Title: LD24646p (pch2), Drosophila melanogaster [Q8SX76]

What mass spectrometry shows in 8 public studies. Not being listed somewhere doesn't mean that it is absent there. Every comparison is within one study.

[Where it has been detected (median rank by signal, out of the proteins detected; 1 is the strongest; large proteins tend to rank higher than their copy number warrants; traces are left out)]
testis: #1400 of 5700 (1 study)
S2R+ cells: #1400 of 4200 (1 study)
whole body: #2300 of 4900 (2 studies, 2000 to 2600)
prepupa: #4600 of 6900 (1 study)

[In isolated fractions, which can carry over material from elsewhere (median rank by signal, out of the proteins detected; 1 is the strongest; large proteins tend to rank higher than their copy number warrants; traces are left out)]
L2-4 cells, cytoplasm: #660 of 3300 (1 study)
L2-4 cells, membranes: #1100 of 3900 (1 study)

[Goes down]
salm knockdown vs wild type — indirect flight muscles of adult Drosophila melanogaster — 2.1x (n=2)

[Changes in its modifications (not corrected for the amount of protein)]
K414 SUMOylation (diGly remnant on lysine) (Q8SX76): 6xHis-SUMO-TR pull-down vs wild-type control pull-down — ovaries of adult Drosophila melanogaster, Ni-affinity purified and K-GG enriched — quantified only in His-SUMO (n=3)